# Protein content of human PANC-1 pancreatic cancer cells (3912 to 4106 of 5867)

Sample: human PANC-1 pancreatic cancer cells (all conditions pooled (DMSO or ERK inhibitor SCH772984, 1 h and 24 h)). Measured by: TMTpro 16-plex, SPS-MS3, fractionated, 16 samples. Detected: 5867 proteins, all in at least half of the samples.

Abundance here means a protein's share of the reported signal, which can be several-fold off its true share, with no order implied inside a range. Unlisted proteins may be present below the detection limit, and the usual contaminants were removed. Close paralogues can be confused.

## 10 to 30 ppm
gene name,accession
ACTR5,Q9H9F9
ACYP2,P14621
AFTPH,Q6ULP2
AGAP3,Q96P47
AGO1,Q9UL18
ALDH5A1,P51649
ALKBH5,Q6P6C2
ALKBH8,Q96BT7
AMOTL2,Q9Y2J4
ANKRD13A,Q8IZ07
ARL2,P36404
ARPIN,Q7Z6K5
ARSA,P15289
BABAM2,Q9NXR7
BIRC5,O15392
BLM,P54132
BLOC1S1,P78537
BLOC1S5,Q8TDH9
BMI1,P35226
BOLA1,Q9Y3E2
BRD2,P25440
BUD13,Q9BRD0
C19orf25,Q9UFG5
CAAP1,Q9H8G2
CANT1,Q8WVQ1
CASP7,P55210
CCDC9B,Q6ZUT6
CCNDBP1,O95273
CCNH,P51946
CDC42BPA,Q5VT25
CDK9,P50750
CENPU,Q71F23
CEP41,Q9BYV8
CFAP54,Q96N23
CGGBP1,Q9UFW8
CHKA,P35790
CKS2,P33552
CLN5,O75503
COQ5,Q5HYK3
CRBN,Q96SW2
CREB1,P16220
CUEDC2,Q9H467
CUSTOS,Q96C57
DAPK3,O43293
DCP1A,Q9NPI6
DHX35,Q9H5Z1
DKK1,O94907
DNAH3,Q8TD57
DNAJC1,Q96KC8
DPM1,O60762
DTWD2,Q8NBA8
ELP5,Q8TE02
EMC3,Q9P0I2
FAM20B,O75063
FAM234A,Q9H0X4
FARP1,Q9Y4F1
FASTKD5,Q7L8L6
FBXO17,Q96EF6
FBXO27,Q8NI29
FRA10AC1,Q70Z53
GABPB1,Q06547
GALT,P07902
GIT1,Q9Y2X7
GNPDA2,Q8TDQ7
GOSR2,O14653
GSDME,O60443
GSTCD,Q8NEC7
GTF2H3,Q13889
GTF2H4,Q92759
HDAC7,Q8WUI4
HMG20A,Q9NP66
ID1,P41134
IFRD1,O00458
INTS11,Q5TA45
INTS12,Q96CB8
INTS5,Q6P9B9
JTB,O76095
KIF16B,Q96L93
KPNA3,O00505
LDLRAP1,Q5SW96
LHPP,Q9H008
MACROD1,Q9BQ69
MAD2L1,Q13257
MAN1A2,O60476
MAPK7,Q13164
MCAM,P43121
MED15,Q96RN5
MED23,Q9ULK4
MED4,Q9NPJ6
MED8,Q96G25
MEN1,O00255
MLXIP,Q9HAP2
MMTAG2,Q9BU76
MNAT1,P51948
MORC3,Q14149
MRPL28,Q13084
MRPL55,Q7Z7F7
MRPS17,Q9Y2R5
MTO1,Q9Y2Z2
MXRA8,Q9BRK3
MYL6B,P14649
NAA40,Q86UY6
NDUFB4,O95168
NEB,P20929
NFIC,P08651
NFYB,P25208
NMRAL1,Q9HBL8
NRBF2,Q96F24
NSUN4,Q96CB9
NT5C3B,Q969T7
NUP58,Q9BVL2
ODR4,Q5SWX8
PASK,Q96RG2
PATL1,Q86TB9
PDF,Q9HBH1
PDZD11,Q5EBL8
PHC3,Q8NDX5
PHF10,Q8WUB8
PIGK,Q92643
PIH1D1,Q9NWS0
PIKFYVE,Q9Y2I7
PLEKHF2,Q9H8W4
PLXNA1,Q9UIW2
PM20D2,Q8IYS1
POLR3D,P05423
POLR3E,Q9NVU0
POLR3F,Q9H1D9
POMP,Q9Y244
PPFIBP2,Q8ND30
PPP4R3B,Q5MIZ7
PRPF38A,Q8NAV1
RAB12,Q6IQ22
RABIF,P47224
RAF1,P04049
RBMS1,P29558
RBMX2,Q9Y388
RELB,Q01201
RFX5,P48382
RNASEH2C,Q8TDP1
RNF181,Q9P0P0
RPUSD2,Q8IZ73
RRM2B,Q7LG56
RRP7A,Q9Y3A4
RUFY2,Q8WXA3
SCAMP4,Q969E2
SCO1,O75880
SEC11A,P67812
SLC29A1,Q99808
SLC39A7,Q92504
SLC5A6,Q9Y289
SLCO4A1,Q96BD0
SMG5,Q9UPR3
SNRPF,P62306
SNX15,Q9NRS6
SPARC,P09486
SPC24,Q8NBT2
STRADA,Q7RTN6
STX6,O43752
SUPT4H1,P63272
TAF9,Q16594
TANC2,Q9HCD6
TAOK2,Q9UL54
THG1L,Q9NWX6
TIMM21,Q9BVV7
TIMM8A,O60220
TMEM230,Q96A57
TMX4,Q9H1E5
TPRKB,Q9Y3C4
TRAM2,Q15035
TRAPPC6B,Q86SZ2
TRIM27,P14373
TRIM3,O75382
TRIM4,Q9C037
TRMU,O75648
TSC2,P49815
TSPYL1,Q9H0U9
TTC17,Q96AE7
TTC28,Q96AY4
TTC38,Q5R3I4
TUT7,Q5VYS8
TXN2,Q99757
TYW5,A2RUC4
UBE2G2,P60604
UNK,Q9C0B0
UQCR10,Q9UDW1
USP16,Q9Y5T5
USP22,Q9UPT9
VMA22,Q96NT0
VTI1A,Q96AJ9
WASF1,Q92558
WASHC2C,Q9Y4E1
WDR73,Q6P4I2
ZBED5,Q49AG3
ZFC3H1,O60293
ZNF451,Q9Y4E5